== XP_013851035.1 – RNA-binding protein FUS isoform X1, Sus scrofa ==

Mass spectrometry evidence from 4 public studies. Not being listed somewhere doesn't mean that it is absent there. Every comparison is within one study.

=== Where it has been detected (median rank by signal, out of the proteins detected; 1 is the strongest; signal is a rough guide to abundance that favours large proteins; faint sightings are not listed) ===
* muscle satellite cells; #470 of 2700 (1 study)
* maxillary alveolar bone; #290 of 430 (1 study)
* skeletal muscle (thigh); #640 of 1700 (1 study)
* skeletal muscle (upper arm); #640 of 1600 (1 study)
* skeletal muscle; #710 of 1800 (2 studies, 590 to 830)
* heart; #780 of 1700 (1 study)

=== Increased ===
* skeletal muscle of domestic pigs; DMD exon 52 deletion vs wild type, younger than 1 week: 1.8-fold (n=4)

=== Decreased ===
* satellite cells isolated from skeletal muscle of 3-day-old pigs and expanded in culture; differentiated vs proliferating, DMD: 1.5-fold (n=4)